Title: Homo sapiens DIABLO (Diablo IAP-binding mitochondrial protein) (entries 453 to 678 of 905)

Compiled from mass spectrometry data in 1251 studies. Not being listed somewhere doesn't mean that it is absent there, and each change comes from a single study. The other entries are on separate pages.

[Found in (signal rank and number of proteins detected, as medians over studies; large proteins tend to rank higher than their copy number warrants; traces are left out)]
- UPMM2 cells; rank 1400 of 3000 (1 study)
- A673 cells; rank 2000 of 5900 (2 studies, 1700 to 2200)
- SK-N-SH cells (Homo sapiens with Severe acute respiratory syndrome coronavirus 2); rank 1700 of 4600 (1 study)
- organotypic epidermis; rank 2100 of 6700 (1 study)
- PSN1 cells; rank 2400 of 8900 (1 study)
- cerebral cortex; rank 1800 of 4600 (4 studies, 1300 to 2000)
- RPTEC/TERT1 cells; rank 1500 of 3300 (2 studies, 1300 to 1700)
- epidermis of skin equivalent; rank 1600 of 3700 (1 study)
- peripheral blood mononuclear cells; rank 2000 of 6100 (4 studies, 1400 to 3300)
- monocyte-derived mature dendritic cells; rank 1600 of 3900 (1 study)
- myoblasts; rank 1300 of 2700 (2 studies, 1200 to 1400)
- HUVEC-CS cells; rank 2000 of 5900 (1 study)
- CaOV3 cells; rank 1900 of 5000 (1 study)
- H4 neuroglioma cells; rank 1500 of 3500 (1 study)
- dental pulp stem cells; rank 1700 of 4400 (1 study)
- iPSC-derived astrocytes; rank 2200 of 6800 (4 studies, 440 to 4100)
- PEER cells; rank 1500 of 3400 (1 study)
- nasal epithelium ALI culture; rank 1700 of 4300 (1 study)
- HPAF-II cells; rank 1400 of 2700 (3 studies, 650 to 1700)
- monocyte-derived mature dendritic cells (Homo sapiens with Human alphaherpesvirus 2); rank 1600 of 3900 (1 study)
- neutrophils; rank 1500 of 3200 (3 studies, 680 to 2000)
- RMG-1 cells; rank 1300 of 2500 (1 study)
- skin fibroblasts; rank 1700 of 4400 (7 studies, 880 to 3200)
- meninges; rank 1400 of 2800 (2 studies, 1200 to 1500)
- T2 cells; rank 1800 of 4700 (1 study)
- epithelium overlying fibroblastic foci; rank 1300 of 2500 (1 study)
- GAMG cells; rank 2200 of 7000 (2 studies, 1900 to 2500)
- kidney endothelial cells; rank 2400 of 8500 (1 study)
- SIG-M5 cells; rank 2000 of 5800 (1 study)
- MDA-MB-468 cells; rank 2100 of 6200 (4 studies, 1700 to 3100)
- iPS cells; rank 1600 of 3800 (4 studies, 950 to 2100)
- placental villi; rank 1500 of 3200 (1 study)
- lung; rank 1700 of 4000 (6 studies, 950 to 2100)
- craniopharyngioma; rank 1600 of 3600 (1 study)
- cortical neurons; rank 1200 of 2200 (1 study)
- Burkitt lymphoma tumor; rank 1900 of 4900 (1 study)
- N/TERT-1 keratinocytes; rank 2200 of 6900 (1 study)
- skin-derived mast cells; rank 1700 of 4100 (1 study)
- 293T cells (Homo sapiens with Severe acute respiratory syndrome coronavirus 2); rank 2300 of 7600 (1 study)
- naive pluripotent stem cells; rank 1800 of 4300 (1 study)
- astrocytes (Homo sapiens with Human immunodeficiency virus 1 with Severe acute respiratory syndrome coronavirus 2); rank 2000 of 5600 (1 study)
- keratinocytes; rank 1700 of 4100 (6 studies, 870 to 2900)
- circulating osteoprogenitor cells; rank 1400 of 2900 (1 study)
- visceral adipose tissue; rank 1300 of 2500 (1 study)
- iPSC-derived neural cells; rank 2500 of 8300 (1 study)
- LX-2 cells; rank 2300 of 7300 (2 studies, 2100 to 2500)
- Caki-1 cells; rank 1400 of 2800 (2 studies, 1200 to 1700)
- HaCaT cells (Homo sapiens with Human alphaherpesvirus 1); rank 2100 of 5800 (1 study)
- B-ALL cells; rank 1200 of 1800 (1 study)
- pericytes; rank 2200 of 6500 (1 study)
- prefrontal cortex; rank 1900 of 5100 (2 studies, 970 to 2900)
- astrocytes; rank 1700 of 4000 (3 studies, 1000 to 2700)
- placental villi (Homo sapiens with Zika virus); rank 1500 of 3200 (1 study)
- HPNE cells; rank 1900 of 4900 (1 study)
- Panc-1 cells; rank 2300 of 7200 (4 studies, 1000 to 2700)
- Calu-3 cells (Homo sapiens with Severe acute respiratory syndrome coronavirus 2); rank 2400 of 7400 (3 studies, 2000 to 2500)
- bronchial epithelial cells; rank 1900 of 4600 (2 studies, 1800 to 2000)
- neural stem cell spheroids; rank 1400 of 2600 (1 study)
- IMR-90 cells; rank 2400 of 7500 (1 study)
- NCI-H2030 cells; rank 2100 of 5600 (2 studies, 1800 to 2300)
- DLD-1 cells; rank 1800 of 4200 (8 studies, middle half 1700 to 1900)
- BT-20 cells; rank 2200 of 6000 (2 studies, 1400 to 2900)
- iPSC-derived neuronal cells; rank 2400 of 7600 (1 study)
- occipital cortex; rank 1700 of 3800 (1 study)
- monocyte-derived dendritic cells; rank 1300 of 2100 (1 study)
- embryonic stem cells; rank 2300 of 7100 (6 studies, 1000 to 3100)
- adipocytes; rank 1700 of 3700 (2 studies, 1300 to 2200)
- HT-1080 cells; rank 2000 of 5000 (5 studies, 890 to 2800)
- synovial membrane; rank 2300 of 7000 (1 study)
- Hs 578T cells; rank 2100 of 5800 (1 study)
- SET-2 cells; rank 2200 of 5900 (1 study)
- amnion; rank 1300 of 2100 (1 study)
- MM6 cells; rank 2200 of 5900 (1 study)
- OVSAHO cells; rank 2000 of 5000 (1 study)
- Ewing sarcoma xenograft tumors (Homo sapiens with Mus musculus); rank 2100 of 5600 (1 study)
- femoral artery; rank 1700 of 3600 (1 study)
- monocytes; rank 1700 of 3400 (2 studies, 1400 to 1900)
- ascending colon; rank 1400 of 2300 (1 study)
- Mono-Mac-6 cells; rank 2200 of 6000 (1 study)
- internal thoracic artery endothelial cells; rank 1600 of 3000 (1 study)
- HBEC3-KT cells; rank 1900 of 4600 (1 study)
- skeletal muscle myotubes; rank 1700 of 3400 (2 studies, 1300 to 2100)
- SD-1 cells; rank 2200 of 5700 (1 study)
- UT-7 cells; rank 2200 of 5900 (1 study)
- kidney tubulointerstitium; rank 2400 of 6800 (1 study)
- perirhinal cortex; rank 2000 of 4900 (1 study)
- low-grade serous ovarian carcinoma cell lines; rank 2100 of 5500 (1 study)
- aortic valve; rank 1800 of 3800 (1 study)
- brainstem organoids; rank 1600 of 3000 (1 study)
- vertebra; rank 2200 of 5700 (1 study)
- RPE1 cells; rank 1800 of 3800 (4 studies, 1600 to 2300)
- NUGC-4 cells; rank 1400 of 2300 (1 study)
- ARPE-19 cells; rank 2300 of 6600 (2 studies, 2300 to 2400)
- tonsil; rank 1700 of 3600 (2 studies, 1100 to 2400)
- HCCLM3 cells; rank 2200 of 5800 (1 study)
- Expi293F cells; rank 1700 of 3400 (1 study)
- left atrial appendage; rank 1400 of 2200 (1 study)
- lymph node; rank 1300 of 2000 (1 study)
- anterior lens capsule; rank 2200 of 5500 (1 study)
- bronchoalveolar lavage fluid; rank 2000 of 4600 (1 study)
- olfactory mucosa; rank 1700 of 3300 (1 study)
- RS4;11 cells; rank 2200 of 5800 (1 study)
- ES-2 cells; rank 2000 of 4800 (1 study)
- CA1 region of hippocampus; rank 2100 of 5300 (1 study)
- BJ-5ta cells; rank 2400 of 6400 (1 study)
- SGBS preadipocytes; rank 1500 of 2600 (1 study)
- bone marrow stromal stem cells; rank 1800 of 3700 (1 study)
- HL-60 cells; rank 2200 of 5400 (5 studies, 890 to 2900)
- bone marrow mesenchymal progenitor cells; rank 1700 of 3500 (1 study)
- temporal lobe; rank 1800 of 3800 (1 study)
- PLB-985 cells; rank 2300 of 5900 (1 study)
- HPAC cells; rank 2300 of 6100 (1 study)
- NUGC cells; rank 1400 of 2200 (1 study)
- A-498 cells; rank 2200 of 5300 (2 studies, 2100 to 2200)
- kidney organoids; rank 1900 of 3800 (2 studies, 1800 to 1900)
- lung microvascular endothelial cells; rank 2000 of 4600 (1 study)
- CD3+ T cells; rank 1700 of 3100 (1 study)
- mesenchymal stem cells; rank 2100 of 4800 (4 studies, 750 to 4300)
- MO3.13 cells; rank 1300 of 2000 (3 studies, 940 to 1600)
- KBM-7 cells; rank 2600 of 7500 (1 study)
- dorsolateral prefrontal cortex; rank 1600 of 2800 (1 study)
- MOLT-16 cells; rank 1700 of 3400 (1 study)
- EOL-1 cells; rank 2300 of 5900 (1 study)
- bone marrow stromal cells; rank 1600 of 2800 (2 studies, 940 to 2300)
- KG-1 cells; rank 2400 of 6000 (1 study)
- pancreas; rank 2400 of 6200 (3 studies, 740 to 3000)
- U937 cells; rank 2300 of 5800 (5 studies, 1900 to 2700)
- cortical plate; rank 1500 of 2600 (1 study)
- cervical squamous cell carcinoma cells; rank 2400 of 6300 (1 study)
- GSC456 glioblastoma stem cells; rank 2500 of 7000 (1 study)
- pancreatic islets; rank 2100 of 4700 (3 studies, 1000 to 2400)
- entorhinal cortex; rank 2100 of 4800 (1 study)
- C1R cells; rank 1400 of 2200 (1 study)
- urothelial tumor cells; rank 1900 of 3700 (1 study)
- Huh7 cells (Homo sapiens with SARS coronavirus); rank 2500 of 6500 (1 study)
- ME-1 cells; rank 2300 of 5800 (1 study)
- OCI-AML5 cells; rank 2400 of 5900 (1 study)
- 1321N1 cells; rank 3200 of 11000 (1 study)
- KG-1a cells; rank 2400 of 6000 (1 study)
- ACH-3P cells; rank 1600 of 2600 (1 study)
- urothelial cells (Homo sapiens with BK polyomavirus); rank 2700 of 7500 (1 study)
- H1975 cells; rank 1700 of 3000 (1 study)
- MOLT-4 cells; rank 2300 of 5600 (2 studies, 2200 to 2400)
- ventricular zone; rank 1600 of 2600 (1 study)
- KMS-34 cells; rank 2100 of 4700 (1 study)
- endothelial cells; rank 1600 of 2700 (2 studies, 650 to 2600)
- cholangiocytes; rank 2700 of 7500 (1 study)
- fibroblasts; rank 2600 of 6800 (5 studies, 1800 to 3500)
- Huh7 cells (Homo sapiens with MERS coronavirus); rank 2600 of 6900 (1 study)
- epidermis; rank 1600 of 2400 (2 studies)
- MKN cells; rank 1500 of 2200 (1 study)
- OVCAR-8 cells; rank 2500 of 6300 (2 studies, 2100 to 2900)
- cardiac microtissue; rank 1800 of 3300 (1 study)
- NALM-6 cells; rank 2900 of 8100 (1 study)
- NCI-H1568 cells; rank 2700 of 7200 (1 study)
- iPSC-derived cortical neurons; rank 2400 of 5500 (2 studies, 1800 to 2900)
- premotor cortex; rank 1900 of 3700 (1 study)
- LS174T cells; rank 1900 of 3500 (1 study)
- N/TERT keratinocytes; rank 2200 of 4700 (1 study)
- RCC4 cells; rank 2600 of 6300 (1 study)
- myotubes; rank 1600 of 2500 (3 studies, 1100 to 1900)
- liver metastasis; rank 2700 of 7000 (1 study)
- ovarian clear cell carcinoma cells; rank 2500 of 6100 (1 study)
- mitral valve; rank 1800 of 3000 (1 study)
- infrarenal aorta; rank 1600 of 2300 (1 study)
- fibroblastic foci; rank 1700 of 2700 (1 study)
- dermal microvascular endothelial cells; rank 2700 of 6700 (2 studies, 2200 to 3100)
- cerebellum; rank 2000 of 3700 (5 studies, 1400 to 2500)
- skin; rank 2000 of 3600 (8 studies, middle half 1700 to 2200)
- low-density neutrophils; rank 1800 of 3100 (1 study)
- myospheres; rank 1600 of 2500 (1 study)
- cartilage chondrocytes; rank 1800 of 3100 (1 study)
- urothelial cells; rank 2900 of 7500 (1 study)
- olfactory neuroepithelial cells; rank 1800 of 2900 (1 study)
- intracellular in epithelial cells (Pseudomonas aeruginosa with Homo sapiens); rank 2200 of 4200 (1 study)
- H4 cells; rank 2400 of 5100 (1 study)
- PL-21 cells; rank 2500 of 5700 (1 study)
- SW48 cells; rank 1900 of 3400 (1 study)
- renal proximal tubular epithelial cells; rank 2900 of 7500 (1 study)
- olfactory bulb; rank 1800 of 3000 (2 studies, 1400 to 2300)
- OCI-AML2 cells; rank 2400 of 5200 (2 studies, 2000 to 2800)
- SEM cells; rank 3000 of 8100 (1 study)
- frontal cortex; rank 2500 of 5500 (2 studies, 1400 to 3600)
- choroid plexus organoids; rank 2700 of 6300 (1 study)
- NBL-S cells; rank 2100 of 3900 (1 study)
- dermal lymphatic endothelial cells; rank 2300 of 4600 (1 study)
- LM2 cells; rank 2900 of 7100 (1 study)
- carotid atherosclerotic plaque; rank 2300 of 4400 (1 study)
- Tig120 fibroblasts; rank 2000 of 3500 (1 study)
- sensorimotor cortex; rank 1900 of 3200 (1 study)
- VL-17A cells; rank 2700 of 6100 (1 study)
- activated CD4+ T cells; rank 2000 of 3400 (1 study)
- hippocampus; rank 2200 of 4200 (3 studies, 2100 to 2900)
- fibroblasts (Homo sapiens with human cytomegalovirus); rank 2800 of 6600 (1 study)
- SCC-25 cells; rank 2000 of 3300 (1 study)
- WM-266-4 cells; rank 1700 of 2500 (1 study)
- Caco-2 cells (Homo sapiens with Severe acute respiratory syndrome coronavirus 2); rank 2500 of 5100 (4 studies, 1400 to 3000)
- Huh1 cells; rank 2700 of 5900 (2 studies, 2300 to 3100)
- renal proximal tubular epithelial cells (Homo sapiens with BK polyomavirus); rank 3000 of 7500 (1 study)
- HFFF2 cells; rank 2900 of 6700 (1 study)
- adipose-derived stem cells; rank 1900 of 3100 (1 study)
- articular chondrocytes; rank 3000 of 7200 (1 study)
- iris; rank 1800 of 2800 (1 study)
- OCI cells; rank 1800 of 2600 (1 study)
- conventional CD4+ T cells; rank 1900 of 3000 (1 study)
- luminal progenitor cells; rank 2700 of 5800 (1 study)
- stem cell-derived cerebral organoids; rank 2600 of 5600 (1 study)
- coronary artery smooth muscle cells; rank 2100 of 3600 (2 studies, 1800 to 2400)
- BeWo b30 cells; rank 2300 of 4000 (1 study)
- HLE-B3 cells; rank 2400 of 4600 (1 study)
- CD4+CCR6+ T cells; rank 2500 of 5000 (1 study)
- middle temporal gyrus; rank 2000 of 3200 (1 study)
- placenta barrier model; rank 3000 of 7000 (1 study)
- HFFF2 cells (Homo sapiens with Human betaherpesvirus 5); rank 3000 of 6800 (1 study)
- cardiac fibroblasts; rank 2300 of 3900 (1 study)
- SK-BR-3 cells; rank 2700 of 5600 (3 studies, 370 to 3300)
- brainstem; rank 2300 of 4000 (1 study)
- epithelial cells; rank 1900 of 2900 (1 study)
- MM.1S cells; rank 2700 of 5600 (8 studies, middle half 2100 to 3000)
- MDA-MB-231-LM2 cells; rank 2700 of 5600 (1 study)
- colon submucosa/wall; rank 2000 of 3000 (1 study)
- glioblastoma tumor; rank 2100 of 3100 (1 study)
- A549-hACE2 cells; rank 3000 of 6700 (1 study)
- A549-hACE2 cells (Homo sapiens with Severe acute respiratory syndrome coronavirus 2); rank 3000 of 6700 (1 study)
- MCF7-TR cells; rank 2100 of 3100 (1 study)
- Caki-2 cells; rank 2100 of 3300 (1 study)